Rattus norvegicus Protein S100-A3 (S100a3)

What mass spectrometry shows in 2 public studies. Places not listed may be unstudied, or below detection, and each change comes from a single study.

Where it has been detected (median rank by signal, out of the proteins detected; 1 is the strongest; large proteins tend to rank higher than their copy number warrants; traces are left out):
trigeminal ganglion  rank 3300 of 4800 (1 study)

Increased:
hippocampus of young (1.5-month-old) male rats; NHE6 knockout vs wild type: 3.8x (n=7)
hippocampus of 8.5-month-old male rats; NHE6 knockout vs wild type: 4.1x (n=7)